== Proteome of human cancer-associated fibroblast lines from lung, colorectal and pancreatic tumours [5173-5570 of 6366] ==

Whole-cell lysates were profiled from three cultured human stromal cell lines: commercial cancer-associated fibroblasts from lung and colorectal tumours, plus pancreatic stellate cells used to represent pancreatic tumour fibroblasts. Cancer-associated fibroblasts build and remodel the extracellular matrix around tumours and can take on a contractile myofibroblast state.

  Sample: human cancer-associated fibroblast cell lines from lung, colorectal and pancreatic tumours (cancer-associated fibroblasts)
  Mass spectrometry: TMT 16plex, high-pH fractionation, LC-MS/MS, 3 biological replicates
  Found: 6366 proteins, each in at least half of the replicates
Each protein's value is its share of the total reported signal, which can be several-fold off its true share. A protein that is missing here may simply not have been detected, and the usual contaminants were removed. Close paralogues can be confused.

5173. LLPH [Q9BRT6] | 13 ppm
5174. TMEM63A [O94886] | 13 ppm
5175. MAPK9 [P45984] | 13 ppm
5176. CNNM4 [Q6P4Q7] | 13 ppm
5177. COBLL1 [Q53SF7] | 13 ppm
5178. WASF1 [Q92558] | 13 ppm
5179. HFE [Q30201] | 13 ppm
5180. NSD1 [Q96L73] | 13 ppm
5181. TRERF1 [Q96PN7] | 13 ppm
5182. DNA2 [P51530] | 13 ppm
5183. MAN2B2 [Q9Y2E5] | 13 ppm
5184. TMEM245 [Q9H330] | 13 ppm
5185. KDSR [Q06136] | 13 ppm
5186. ARF1 [P84077] | 13 ppm
5187. PPP3CB [P16298] | 13 ppm
5188. NSL1 [Q96IY1] | 13 ppm
5189. PNMA2 [Q9UL42] | 13 ppm
5190. CRELD1 [Q96HD1] | 13 ppm
5191. THAP12 [O43422] | 13 ppm
5192. RETREG2 [Q8NC44] | 13 ppm
5193. PIK3CA [P42336] | 13 ppm
5194. RBM23 [Q86U06] | 13 ppm
5195. MGA [Q8IWI9] | 13 ppm
5196. NID2 [Q14112] | 13 ppm
5197. INTS7 [Q9NVH2] | 13 ppm
5198. AVL9 [Q8NBF6] | 13 ppm
5199. UHRF2 [Q96PU4] | 12 ppm
5200. HMG20B [Q9P0W2] | 12 ppm
5201. ERICH1 [Q86X53] | 12 ppm
5202. HLA-E [P13747] | 12 ppm
5203. POLR2G [P62487] | 12 ppm
5204. RFX5 [P48382] | 12 ppm
5205. SCARB1 [Q8WTV0] | 12 ppm
5206. SASH1 [O94885] | 12 ppm
5207. KLF16 [Q9BXK1] | 12 ppm
5208. NAE1 [Q13564] | 12 ppm
5209. FER [P16591] | 12 ppm
5210. IFT122 [Q9HBG6] | 12 ppm
5211. MFAP1 [P55081] | 12 ppm
5212. EMC9 [Q9Y3B6] | 12 ppm
5213. BARD1 [Q99728] | 12 ppm
5214. KDM1B [Q8NB78] | 12 ppm
5215. IER3IP1 [Q9Y5U9] | 12 ppm
5216. UQCRH [P07919] | 12 ppm
5217. H1-3 [P16402] | 12 ppm
5218. ZNF217 [O75362] | 12 ppm
5219. UQCR10 [Q9UDW1] | 12 ppm
5220. SCD [O00767] | 12 ppm
5221. EI24 [O14681] | 12 ppm
5222. SKI [P12755] | 12 ppm
5223. MED21 [Q13503] | 12 ppm
5224. LIX1L [Q8IVB5] | 12 ppm
5225. CPNE7 [Q9UBL6] | 12 ppm
5226. MED25 [Q71SY5] | 12 ppm
5227. CLGN [O14967] | 12 ppm
5228. USP25 [Q9UHP3] | 12 ppm
5229. ABHD16A [O95870] | 12 ppm
5230. TSPAN6 [O43657] | 12 ppm
5231. GGA2 [Q9UJY4] | 12 ppm
5232. ILF3 [Q12906] | 12 ppm
5233. CCDC186 [Q7Z3E2] | 12 ppm
5234. MZT2B [Q6NZ67] | 12 ppm
5235. RBMS3 [Q6XE24] | 12 ppm
5236. VMP1 [Q96GC9] | 12 ppm
5237. CDC26 [Q8NHZ8] | 12 ppm
5238. ASNSD1 [Q9NWL6] | 12 ppm
5239. CDC34 [P49427] | 12 ppm
5240. UCKL1 [Q9NWZ5] | 12 ppm
5241. NOVA2 [Q9UNW9] | 12 ppm
5242. RBMXL1 [Q96E39] | 12 ppm
5243. GCAT [O75600] | 12 ppm
5244. L3MBTL2 [Q969R5] | 12 ppm
5245. AFF4 [Q9UHB7] | 12 ppm
5246. POM121C [A8CG34] | 12 ppm
5247. MGME1 [Q9BQP7] | 12 ppm
5248. CHEK2 [O96017] | 12 ppm
5249. TMEM11 [P17152] | 12 ppm
5250. CGGBP1 [Q9UFW8] | 12 ppm
5251. SLC25A15 [Q9Y619] | 12 ppm
5252. VPS13A [Q96RL7] | 12 ppm
5253. USP19 [ENST00000417901_LIM2099_DelFS:433] | 12 ppm
5254. RUNX2 [Q13950] | 12 ppm
5255. CCDC59 [Q9P031] | 12 ppm
5256. ACAD8 [Q9UKU7] | 12 ppm
5257. PYURF [Q96I23] | 12 ppm
5258. POLR2M [Q6EEV4] | 12 ppm
5259. LDB1 [Q86U70] | 12 ppm
5260. R3HDM4 [Q96D70] | 12 ppm
5261. MRPL2 [Q5T653] | 12 ppm
5262. FAM111B [Q6SJ93] | 12 ppm
5263. MBLAC1 [A4D2B0] | 12 ppm
5264. TTF1 [Q15361] | 12 ppm
5265. RBM4B [Q9BQ04] | 12 ppm
5266. MAD2L1BP [Q15013] | 12 ppm
5267. E2F4 [Q16254] | 12 ppm
5268. SRC [P12931] | 12 ppm
5269. ZFYVE21 [Q9BQ24] | 12 ppm
5270. PIP5K1A [Q99755] | 12 ppm
5271. SVIP [Q8NHG7] | 12 ppm
5272. DPH2 [Q9BQC3] | 12 ppm
5273. BAP1 [Q92560] | 12 ppm
5274. INPP5A [Q14642] | 12 ppm
5275. GTF2A2 [P52657] | 12 ppm
5276. LRP5 [O75197] | 12 ppm
5277. TUT4 [Q5TAX3] | 12 ppm
5278. ARL6 [Q9H0F7] | 12 ppm
5279. IFT56 [A0AVF1] | 12 ppm
5280. CRMP1 [Q14194] | 12 ppm
5281. ULBP2 [Q9BZM5] | 12 ppm
5282. ZNF326 [Q5BKZ1] | 12 ppm
5283. PPP1CA [P62136] | 12 ppm
5284. GTPBP6 [O43824] | 12 ppm
5285. SUDS3 [Q9H7L9] | 12 ppm
5286. DNAJB2 [P25686] | 12 ppm
5287. PTCD1 [O75127] | 12 ppm
5288. C5orf22 [Q49AR2] | 12 ppm
5289. FBXL15 [Q9H469] | 11 ppm
5290. BRMS1L [Q5PSV4] | 11 ppm
5291. FEZ2 [Q9UHY8] | 11 ppm
5292. RAB24 [Q969Q5] | 11 ppm
5293. CDKN2AIPNL [Q96HQ2] | 11 ppm
5294. PRORP [O15091] | 11 ppm
5295. UBXN8 [O00124] | 11 ppm
5296. RFFL [Q8WZ73] | 11 ppm
5297. CLSTN1 [O94985] | 11 ppm
5298. ACSS1 [Q9NUB1] | 11 ppm
5299. BLOC1S1 [P78537] | 11 ppm
5300. KIAA1191 [Q96A73] | 11 ppm
5301. TSC22D2 [O75157] | 11 ppm
5302. SIRT3 [Q9NTG7] | 11 ppm
5303. PMS1 [P54277] | 11 ppm
5304. THEM6 [Q8WUY1] | 11 ppm
5305. NRDE2 [Q9H7Z3] | 11 ppm
5306. SMAD5 [Q99717] | 11 ppm
5307. STRIP2 [Q9ULQ0] | 11 ppm
5308. CRIM1 [Q9NZV1] | 11 ppm
5309. ALAS1 [P13196] | 11 ppm
5310. KCTD3 [Q9Y597] | 11 ppm
5311. DPY19L1 [Q2PZI1] | 11 ppm
5312. C3orf38 [Q5JPI3] | 11 ppm
5313. CREB1 [P16220] | 11 ppm
5314. POLD4 [Q9HCU8] | 11 ppm
5315. DLG3 [Q92796] | 11 ppm
5316. TAB2 [Q9NYJ8] | 11 ppm
5317. FCHSD2 [O94868] | 11 ppm
5318. RNASEH2B [Q5TBB1] | 11 ppm
5319. SLC20A1 [Q8WUM9] | 11 ppm
5320. CWC25 [Q9NXE8] | 11 ppm
5321. DNAJC17 [Q9NVM6] | 11 ppm
5322. TRNAU1AP [Q9NX07] | 11 ppm
5323. SYDE1 [Q6ZW31] | 11 ppm
5324. ST3GAL1 [Q11201] | 11 ppm
5325. FXN [Q16595] | 11 ppm
5326. GID4 [Q8IVV7] | 11 ppm
5327. EHMT2 [Q96KQ7] | 11 ppm
5328. RPS19BP1 [Q86WX3] | 11 ppm
5329. LZTS2 [Q9BRK4] | 11 ppm
5330. CDK13 [Q14004] | 11 ppm
5331. SPRYD4 [Q8WW59] | 11 ppm
5332. CLDN11 [O75508] | 11 ppm
5333. TRAM2 [Q15035] | 11 ppm
5334. RAP2A [P10114] | 11 ppm
5335. MCM2 [P49736] | 11 ppm
5336. CHMP4B [Q9H444] | 11 ppm
5337. TAF9B [Q9HBM6] | 11 ppm
5338. ARB2A [Q8WUF8] | 11 ppm
5339. COQ8B [Q96D53] | 11 ppm
5340. BRD1 [O95696] | 11 ppm
5341. ATP5MJ [P56378] | 11 ppm
5342. KIFC3 [Q9BVG8] | 11 ppm
5343. ABT1 [Q9ULW3] | 11 ppm
5344. RB1CC1 [Q8TDY2] | 11 ppm
5345. FBXO21 [O94952] | 11 ppm
5346. EEPD1 [Q7L9B9] | 11 ppm
5347. TFPI2 [P48307] | 11 ppm
5348. CLK3 [P49761] | 11 ppm
5349. CNTROB [Q8N137] | 11 ppm
5350. HELZ [P42694] | 11 ppm
5351. CDCA3 [Q99618] | 11 ppm
5352. CKS2 [P33552] | 11 ppm
5353. RIC8B [Q9NVN3] | 11 ppm
5354. CCNYL1 [Q8N7R7] | 11 ppm
5355. ITPRIPL2 [Q3MIP1] | 11 ppm
5356. ATP6V1G1 [O75348] | 11 ppm
5357. CIC [Q96RK0] | 11 ppm
5358. MYH8 [P13535] | 11 ppm
5359. CASKIN2 [Q8WXE0] | 11 ppm
5360. KIFAP3 [Q92845] | 11 ppm
5361. MAX [P61244] | 11 ppm
5362. ZNF592 [Q92610] | 11 ppm
5363. ZFPL1 [O95159] | 11 ppm
5364. NAA16 [Q6N069] | 11 ppm
5365. NHLRC3 [Q5JS37] | 11 ppm
5366. KMT2D [O14686] | 11 ppm
5367. SCEL [O95171] | 11 ppm
5368. ARMC7 [Q9H6L4] | 11 ppm
5369. SNAP47 [Q5SQN1] | 11 ppm
5370. PCGF6 [Q9BYE7] | 11 ppm
5371. EIF4EBP2 [Q13542] | 11 ppm
5372. TNRC6A [Q8NDV7] | 11 ppm
5373. DTNB [O60941] | 11 ppm
5374. MTARC2 [Q969Z3] | 11 ppm
5375. ZNHIT3 [Q15649] | 11 ppm
5376. FRMD8 [Q9BZ67] | 11 ppm
5377. ARG2 [P78540] | 11 ppm
5378. NDUFC1 [O43677] | 11 ppm
5379. ENPP4 [Q9Y6X5] | 11 ppm
5380. SHKBP1 [Q8TBC3] | 11 ppm
5381. MKNK1 [Q9BUB5] | 11 ppm
5382. STX3 [Q13277] | 11 ppm
5383. PHF14 [O94880] | 10 ppm
5384. ABCB8 [Q9NUT2] | 10 ppm
5385. AMDHD2 [Q9Y303] | 10 ppm
5386. POLR3D [P05423] | 10 ppm
5387. SLC5A6 [Q9Y289] | 10 ppm
5388. CHM [P24386] | 10 ppm
5389. INTS10 [Q9NVR2] | 10 ppm
5390. MARS2 [Q96GW9] | 10 ppm
5391. ACAD11 [Q709F0] | 10 ppm
5392. SRSF2 [Q01130] | 10 ppm
5393. BRF1 [Q92994] | 10 ppm
5394. NDUFAF6 [Q330K2] | 10 ppm
5395. RPS6KC1 [Q96S38] | 10 ppm
5396. QPCTL [Q9NXS2] | 10 ppm
5397. CNOT4 [O95628] | 10 ppm
5398. CENPN [Q96H22] | 10 ppm
5399. VHL [P40337] | 10 ppm
5400. PTGES [O14684] | 10 ppm
5401. MCUR1 [Q96AQ8] | 10 ppm
5402. ACP6 [Q9NPH0] | 10 ppm
5403. CTH [P32929] | 10 ppm
5404. PKD2 [Q13563] | 10 ppm
5405. SZRD1 [Q7Z422] | 10 ppm
5406. FUCA1 [P04066] | 10 ppm
5407. EEF1AKMT2 [Q5JPI9] | 10 ppm
5408. SYNGR2 [O43760] | 10 ppm
5409. DNAAF2 [Q9NVR5] | 10 ppm
5410. ST7L [Q8TDW4] | 10 ppm
5411. ELMOD2 [Q8IZ81] | 10 ppm
5412. TAF10 [Q12962] | 10 ppm
5413. EP300 [Q09472] | 10 ppm
5414. MRPL33 [O75394] | 10 ppm
5415. TNFRSF10A [O00220] | 10 ppm
5416. TRIAP1 [O43715] | 10 ppm
5417. SYPL1 [Q16563] | 10 ppm
5418. LRRC42 [Q9Y546] | 10 ppm
5419. PHYH [O14832] | 10 ppm
5420. PAAF1 [Q9BRP4] | 10 ppm
5421. OTUD5 [Q96G74] | 10 ppm
5422. MRPL21 [Q7Z2W9] | 10 ppm
5423. TMEM161A [Q9NX61] | 10 ppm
5424. CCNB2 [O95067] | 10 ppm
5425. STX2 [P32856] | 10 ppm
5426. ORC5 [O43913] | 10 ppm
5427. CDK11A [Q9UQ88] | 10 ppm
5428. CIAO3 [Q9H6Q4] | 10 ppm
5429. RPS29 [P62273] | 10 ppm
5430. MUC1 [P15941] | 10 ppm
5431. KCTD17 [Q8N5Z5] | 10 ppm
5432. TPRG1L [Q5T0D9] | 10 ppm
5433. ZNF629 [Q9UEG4] | 10 ppm
5434. CD320 [Q9NPF0] | 10 ppm
5435. ASF1A [Q9Y294] | 10 ppm
5436. TTK [P33981] | 9.9 ppm
5437. SFXN4 [Q6P4A7] | 9.9 ppm
5438. TEX2 [Q8IWB9] | 9.9 ppm
5439. SH3RF1 [Q7Z6J0] | 9.9 ppm
5440. PRKAB2 [O43741] | 9.9 ppm
5441. RABAC1 [Q9UI14] | 9.8 ppm
5442. PRKD2 [Q9BZL6] | 9.8 ppm
5443. DNM3 [Q9UQ16] | 9.8 ppm
5444. BOLA3 [Q53S33] | 9.8 ppm
5445. HSPA1L [P34931] | 9.8 ppm
5446. OGFRL1 [Q5TC84] | 9.8 ppm
5447. HAUS2 [Q9NVX0] | 9.7 ppm
5448. CPNE8 [Q86YQ8] | 9.7 ppm
5449. IRS2 [Q9Y4H2] | 9.7 ppm
5450. ICAM2 [P13598] | 9.7 ppm
5451. DHX33 [Q9H6R0] | 9.7 ppm
5452. AS3MT [Q9HBK9] | 9.7 ppm
5453. MAGI1 [Q96QZ7] | 9.7 ppm
5454. MALSU1 [Q96EH3] | 9.6 ppm
5455. QPRT [Q15274] | 9.6 ppm
5456. MPDU1 [O75352] | 9.6 ppm
5457. CDC20 [Q12834] | 9.6 ppm
5458. HOOK2 [Q96ED9] | 9.6 ppm
5459. CBLL1 [Q75N03] | 9.6 ppm
5460. SLC20A2 [Q08357] | 9.6 ppm
5461. FASTKD1 [Q53R41] | 9.6 ppm
5462. CDK11B [P21127] | 9.6 ppm
5463. TAF5 [Q15542] | 9.5 ppm
5464. NR2C2 [P49116] | 9.5 ppm
5465. RBM15B [Q8NDT2] | 9.5 ppm
5466. MYO19 [Q96H55] | 9.5 ppm
5467. SAPCD2 [Q86UD0] | 9.5 ppm
5468. MTHFR [P42898] | 9.5 ppm
5469. ZNF593 [O00488] | 9.5 ppm
5470. INPP4A [Q96PE3] | 9.5 ppm
5471. PEG10 [Q86TG7] | 9.5 ppm
5472. FOXO3 [O43524] | 9.5 ppm
5473. NUDT11 [Q96G61] | 9.5 ppm
5474. GATB [O75879] | 9.5 ppm
5475. TECPR1 [Q7Z6L1] | 9.5 ppm
5476. FAM83D [Q9H4H8] | 9.4 ppm
5477. MDP1 [Q86V88] | 9.4 ppm
5478. ARL6IP6 [Q8N6S5] | 9.4 ppm
5479. COQ8A [Q8NI60] | 9.4 ppm
5480. GEMIN2 [O14893] | 9.4 ppm
5481. HIRA [P54198] | 9.4 ppm
5482. SAP30 [O75446] | 9.4 ppm
5483. ZNF668 [Q96K58] | 9.4 ppm
5484. ITFG2 [Q969R8] | 9.4 ppm
5485. MRPS24 [Q96EL2] | 9.4 ppm
5486. RAB6C [Q9H0N0] | 9.3 ppm
5487. RBM4 [Q9BWF3] | 9.3 ppm
5488. OTUD7B [Q6GQQ9] | 9.3 ppm
5489. GSTM1 [P09488] | 9.3 ppm
5490. KALRN [O60229] | 9.3 ppm
5491. SLFN11 [Q7Z7L1] | 9.3 ppm
5492. ZNRD2 [O60232] | 9.3 ppm
5493. SYNE3 [Q6ZMZ3] | 9.3 ppm
5494. PIP4K2B [P78356] | 9.3 ppm
5495. NOL12 [Q9UGY1] | 9.3 ppm
5496. PHRF1 [Q9P1Y6] | 9.3 ppm
5497. CRTC1 [Q6UUV9] | 9.3 ppm
5498. POP4 [O95707] | 9.3 ppm
5499. SMG8 [Q8ND04] | 9.2 ppm
5500. DHODH [Q02127] | 9.2 ppm
5501. ALKBH6 [Q3KRA9] | 9.2 ppm
5502. BPGM [P07738] | 9.2 ppm
5503. MTA3 [Q9BTC8] | 9.2 ppm
5504. SLC25A17 [O43808] | 9.2 ppm
5505. ACTN2 [P35609] | 9.2 ppm
5506. CLIC5 [Q9NZA1] | 9.2 ppm
5507. TOP3A [Q13472] | 9.2 ppm
5508. TANC2 [Q9HCD6] | 9.1 ppm
5509. MSRB2 [Q9Y3D2] | 9.1 ppm
5510. FCSK [Q8N0W3] | 9.1 ppm
5511. GNG2 [P59768] | 9.1 ppm
5512. CYTH2 [Q99418] | 9.1 ppm
5513. TRIM14 [Q14142] | 9.1 ppm
5514. TLE1 [Q04724] | 9.1 ppm
5515. CERCAM [Q5T4B2] | 9.1 ppm
5516. RSBN1 [Q5VWQ0] | 9 ppm
5517. RPS6KB2 [Q9UBS0] | 9 ppm
5518. CMC2 [Q9NRP2] | 9 ppm
5519. WDR41 [Q9HAD4] | 9 ppm
5520. SELENOO [Q9BVL4] | 9 ppm
5521. EFEMP1 [Q12805] | 9 ppm
5522. BDH2 [Q9BUT1] | 8.9 ppm
5523. FUNDC1 [Q8IVP5] | 8.9 ppm
5524. USP40 [Q9NVE5] | 8.9 ppm
5525. ATG101 [Q9BSB4] | 8.9 ppm
5526. PTDSS1 [P48651] | 8.9 ppm
5527. ESRRA [P11474] | 8.9 ppm
5528. POLR3E [Q9NVU0] | 8.9 ppm
5529. CEP135 [Q66GS9] | 8.9 ppm
5530. CHD2 [O14647] | 8.9 ppm
5531. STK11IP [Q8N1F8] | 8.9 ppm
5532. RASSF2 [P50749] | 8.9 ppm
5533. PATJ [Q8NI35] | 8.9 ppm
5534. SRBD1 [Q8N5C6] | 8.9 ppm
5535. PLP2 [Q04941] | 8.8 ppm
5536. PRR3 [P79522] | 8.8 ppm
5537. INO80 [Q9ULG1] | 8.8 ppm
5538. ATG2B [Q96BY7] | 8.8 ppm
5539. ARVCF [O00192] | 8.8 ppm
5540. ITPKC [Q96DU7] | 8.8 ppm
5541. BRD2 [P25440] | 8.8 ppm
5542. NFIX [Q14938] | 8.8 ppm
5543. TCF12 [Q99081] | 8.8 ppm
5544. TARBP1 [Q13395] | 8.8 ppm
5545. SPAG1 [Q07617] | 8.7 ppm
5546. UBE2D3 [P61077] | 8.7 ppm
5547. LIMCH1 [Q9UPQ0] | 8.7 ppm
5548. SPOUT1 [Q5T280] | 8.7 ppm
5549. PSMG4 [Q5JS54] | 8.7 ppm
5550. RBX1 [P62877] | 8.7 ppm
5551. HMGN4 [O00479] | 8.7 ppm
5552. PPP1CC [P36873] | 8.7 ppm
5553. TTC28 [Q96AY4] | 8.7 ppm
5554. ATN1 [P54259] | 8.7 ppm
5555. OASL [Q15646] | 8.7 ppm
5556. MORF4L2 [Q15014] | 8.7 ppm
5557. CDK2AP1 [O14519] | 8.7 ppm
5558. NAF1 [Q96HR8] | 8.7 ppm
5559. POLR2K [P53803] | 8.7 ppm
5560. PUM1 [ENST00000373741_DAN-G_Del:602-617] | 8.6 ppm
5561. KDELR1 [P24390] | 8.6 ppm
5562. AP4B1 [Q9Y6B7] | 8.6 ppm
5563. SENP1 [Q9P0U3] | 8.6 ppm
5564. NFKBIB [Q15653] | 8.6 ppm
5565. MTSS2 [Q765P7] | 8.6 ppm
5566. BLTP3B [A0JNW5] | 8.6 ppm
5567. PDF [Q9HBH1] | 8.6 ppm
5568. TIMM17B [O60830] | 8.6 ppm
5569. DVL1 [O14640] | 8.6 ppm
5570. ACOT1 [Q86TX2] | 8.6 ppm